TGGT1_245460 – 40S ribosomal protein S8 in Toxoplasma gondii

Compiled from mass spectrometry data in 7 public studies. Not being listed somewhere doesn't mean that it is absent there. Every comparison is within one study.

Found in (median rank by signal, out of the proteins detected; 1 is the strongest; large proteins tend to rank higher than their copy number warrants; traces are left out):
cultured cells | rank 74 of 2600 (1 study)
tachyzoites | rank 140 of 4400 (3 studies, 95 to 250)

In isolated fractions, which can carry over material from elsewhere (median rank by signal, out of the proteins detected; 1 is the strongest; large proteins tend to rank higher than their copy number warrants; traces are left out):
tachyzoites, cytoskeleton | rank 11 of 980 (1 study)
tachyzoites, exosomes | rank 57 of 320 (1 study)
tachyzoites, ectosomes | rank 55 of 230 (1 study)

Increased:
cultured human cells | Toxoplasma gondii infection vs uninfected | quantified only in infected (n=6)